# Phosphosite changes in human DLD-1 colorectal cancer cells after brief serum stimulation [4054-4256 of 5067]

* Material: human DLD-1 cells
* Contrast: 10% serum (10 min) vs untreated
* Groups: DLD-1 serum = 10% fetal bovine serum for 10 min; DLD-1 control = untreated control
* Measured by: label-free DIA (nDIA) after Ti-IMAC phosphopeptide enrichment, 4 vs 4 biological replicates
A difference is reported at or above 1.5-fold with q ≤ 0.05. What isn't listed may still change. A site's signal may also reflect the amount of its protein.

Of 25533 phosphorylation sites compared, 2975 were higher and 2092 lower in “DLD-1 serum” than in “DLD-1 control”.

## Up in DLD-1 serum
Symbol	Residue	Accession	Fold change
ARHGEF12	S1288	Q9NZN5	2.3x
BUB1	S596	O43683	2.3x
CAMSAP1	S1080	Q5T5Y3	2.3x
MYC	Y89	P01106	2.3x
TJP1	S402	Q07157	2.3x
DNAAF2	T703	Q9NVR5	2.3x
PHC2	S751	Q8IXK0	2.3x
ATAD2	S1302	Q6PL18	2.3x
EGFR	S1042	P00533	2.3x
RND3	S218	P61587	2.3x
RGL2	S578	O15211	2.3x
KPNA2	S54	P52292	2.3x
KMT2D	S2260	O14686	2.3x
TP53BP1	S366	Q12888	2.3x
CDC42EP3	S89	Q9UKI2	2.3x
CNOT4	S301	O95628	2.3x
PHACTR4	S270	Q8IZ21	2.3x
ZMYND8	T541	Q9ULU4	2.3x
IRS2	S365	Q9Y4H2	2.3x
ASPM	S392	Q8IZT6	2.3x
NSUN2	S473	Q08J23	2.3x
ARHGAP5	S1195	Q13017	2.3x
PDXDC1	T691	Q6P996	2.3x
PTPDC1	S438	A2A3K4	2.3x
LSR	S432	Q86X29	2.3x
CARMIL1	S1094	Q5VZK9	2.3x
TMX1	S270	Q9H3N1	2.3x
PALS1	S245	Q8N3R9	2.3x
HSPB1	S82	P04792	2.3x
SEC16A	S201	O15027	2.3x
DLG1	S143	Q12959	2.3x
EMSY	S1130	Q7Z589	2.3x
DIDO1	T580	Q9BTC0	2.3x
ANKS1A	S917	Q92625	2.3x
C2CD5	T807	Q86YS7	2.3x
ANO8	S641	Q9HCE9	2.3x
SRRM2	S2343	Q9UQ35	2.3x
NBR1	S590	Q14596	2.2x
EIF3H	S290	O15372	2.2x
KIF2C	S115	Q99661	2.2x
ARID3A	S353	Q99856	2.2x
IRF2BP2	S240	Q7Z5L9	2.2x
ATG2B	S497	Q96BY7	2.2x
PEX19	S35	P40855	2.2x
NFIB	S264	O00712	2.2x
GPATCH8	S1107	Q9UKJ3	2.2x
KIAA0930	S279	Q6ICG6	2.2x
EPHX2	S370	P34913	2.2x
ZBTB9	S13	Q96C00	2.2x
MEX3C	S545	Q5U5Q3	2.2x
SYTL2	S322	Q9HCH5	2.2x
EHBP1L1	S1257	Q8N3D4	2.2x
KIAA1671	S1062	Q9BY89	2.2x
LARP1	T376	Q6PKG0	2.2x
CIPC	S211	Q9C0C6	2.2x
SON	S94	P18583	2.2x
SPEN	S1268	Q96T58	2.2x
EPN1	S447	Q9Y6I3	2.2x
SCRIB	S1448	Q14160	2.2x
CRYBG3	S994	Q68DQ2	2.2x
INCENP	S312	Q9NQS7	2.2x
TNRC6C	S1521	Q9HCJ0	2.2x
GCC2	T1500	Q8IWJ2	2.2x
WDR74	S361	Q6RFH5	2.2x
CAMSAP1	S629	Q5T5Y3	2.2x
PCLAF	S8	Q15004	2.2x
CASP10	T198	Q92851	2.2x
PRR36	T1082	Q9H6K5	2.2x
RMI1	S292	Q9H9A7	2.2x
MORC2	T717	Q9Y6X9	2.2x
RETREG1	S26	Q9H6L5	2.2x
CRYBG2	S576	Q8N1P7	2.2x
RALGAPA1	S503	Q6GYQ0	2.2x
POU2F1	S370	P14859	2.2x
SGO2	S1144	Q562F6	2.2x
MYO9B	S1253	Q13459	2.2x
UBXN7	S280	O94888	2.2x
PALLD	S719	Q8WX93	2.2x
KIAA0319L	S1043	Q8IZA0	2.2x
RAP1GAP2	S45	Q684P5	2.2x
MTCL1	S622	Q9Y4B5	2.2x
AKAP12	S612	Q02952	2.2x
OXSR1	S359	O95747	2.2x
PHKA2	S1044	P46019	2.2x
CLSPN	S954	Q9HAW4	2.2x
ARHGEF5	T1163	Q12774	2.2x
RIC1	S1037	Q4ADV7	2.2x
CRYBG2	S441	Q8N1P7	2.2x
POLR3D	T21	P05423	2.2x
ELK4	S425	P28324	2.2x
AGAP1	S422	Q9UPQ3	2.2x
PAK6	S165	Q9NQU5	2.2x
RAF1	S301	P04049	2.2x
FRS2	S503	Q8WU20	2.2x
SEC16A	T2054	O15027	2.2x
RNF31	S466	Q96EP0	2.2x
TRIM28	T541	Q13263	2.2x
SORBS2	S230	O94875	2.2x
PPP6R1	S759	Q9UPN7	2.2x
MARCKS	S101	P29966	2.2x
MYO5B	S1644	Q9ULV0	2.2x
AKAP11	S448	Q9UKA4	2.2x
EP300	S285	Q09472	2.2x
PPP1R13L	S120	Q8WUF5	2.2x
PPP1R13L	T123	Q8WUF5	2.2x
METTL3	S43	Q86U44	2.2x
NEBL	S953	O76041	2.2x
CAMSAP3	S487	Q9P1Y5	2.2x
PRR12	S570	Q9ULL5	2.2x
CARMIL1	S1254	Q5VZK9	2.2x
FOSL2	S83	P15408	2.2x
PAK2	S197	Q13177	2.2x
KMT2D	S2274	O14686	2.2x
EPB41L1	S544	Q9H4G0	2.2x
SSBP3	T360	Q9BWW4	2.2x
IRS1	S527	P35568	2.2x
PDS5B	S1257	Q9NTI5	2.2x
ZNF687	T377	Q8N1G0	2.2x
ECT2	S15	Q9H8V3	2.2x
ARHGEF12	S1327	Q9NZN5	2.2x
GIGYF2	S30	Q6Y7W6	2.2x
FBXO42	S365	Q6P3S6	2.2x
SRGAP2	S884	O75044	2.1x
TEX264	S244	Q9Y6I9	2.1x
SNX5	S22	Q9Y5X3	2.1x
EPHA2	Y588	P29317	2.1x
ZHX1	S202	Q9UKY1	2.1x
EDC4	S780	Q6P2E9	2.1x
DNMT1	S143	P26358	2.1x
C19orf47	S124	Q8N9M1	2.1x
SENP5	S465	Q96HI0	2.1x
MKI67	T1091	P46013	2.1x
MKI67	T2065	P46013	2.1x
ZNF281	S697	Q9Y2X9	2.1x
SCEL	S347	O95171	2.1x
WASHC2A	S352	Q641Q2	2.1x
ARFGEF1	S1555	Q9Y6D6	2.1x

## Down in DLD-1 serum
Gene	Site	Accession	Fold change
ARHGEF17	S507	Q96PE2	1.5x
FRMD4A	S800	Q9P2Q2	1.5x
NAP1L1	T39	P55209	1.5x
TNS4	S386	Q8IZW8	1.5x
R3HCC1	S236	Q9Y3T6	1.5x
PLEKHG3	S640	A1L390	1.5x
MIDEAS	T715	Q6PJG2	1.5x
FAM53C	S273	Q9NYF3	1.5x
MAST2	S1256	Q6P0Q8	1.5x
TUBA4A	S48	P68366	1.5x
AHNAK	S4953	Q09666	1.5x
DIDO1	T1256	Q9BTC0	1.5x
DIDO1	S1260	Q9BTC0	1.5x
MSL3	S400	Q8N5Y2	1.5x
KMT2D	S1151	O14686	1.5x
GTF2I	T558	P78347	1.5x
CD47	S316	Q08722	1.5x
PROSER3	S459	Q2NL68	1.5x
RGPD4	T800	Q7Z3J3	1.5x
RGPD4	S797	Q7Z3J3	1.5x
USP37	T191	Q86T82	1.5x
EIF1	S2	P41567	1.5x
PRAG1	T632	Q86YV5	1.5x
NSD1	S2471	Q96L73	1.5x
COBL	S269	O75128	1.5x
NUP153	T588	P49790	1.5x
SIPA1L1	S388	O43166	1.5x
DCP2	S284	Q8IU60	1.5x
ARHGAP27	S182	Q6ZUM4	1.5x
ARHGAP45	S23	Q92619	1.5x
USP6NL	S396	Q92738	1.5x
USP28	S113	Q96RU2	1.5x
CRYBG3	S1280	Q68DQ2	1.5x
SRRT	S540	Q9BXP5	1.5x
LIN37	S138	Q96GY3	1.5x
BAG3	T285	O95817	1.5x
BAG3	S289	O95817	1.5x
PKP2	S28	Q99959	1.5x
DOCK7	S1438	Q96N67	1.5x
ARFGAP2	S240	Q8N6H7	1.5x
SORBS1	S945	Q9BX66	1.5x
SHROOM2	S193	Q13796	1.5x
CAPZB	S2	P47756	1.5x
SLAIN2	S48	Q9P270	1.5x
SVIL	S50	O95425	1.5x
STIM2	S621	Q9P246	1.5x
SMAP2	S240	Q8WU79	1.5x
MTMR12	S564	Q9C0I1	1.5x
C2orf49	S189	Q9BVC5	1.5x
ZDHHC5	S362	Q9C0B5	1.5x
PPFIA1	S1172	Q13136	1.5x
LIN54	T280	Q6MZP7	1.5x
AAK1	T389	Q2M2I8	1.5x
PLEC	T4030	Q15149	1.5x
CTTNBP2NL	S568	Q9P2B4	1.5x
LARP4B	S434	Q92615	1.5x
PLCE1	S490	Q9P212	1.5x
ALPK3	S1204	Q96L96	1.5x
EPS8L2	S17	Q9H6S3	1.5x
SARG	S185	Q9BW04	1.5x
MET	Y1003	P08581	1.5x
ELK1	S304	P19419	1.5x
RBM15	S670 and/or S674	Q96T37	1.5x
SEC24D	S266	O94855	1.5x
MKI67	T2406	P46013	1.5x
DLG5	T1183	Q8TDM6	1.5x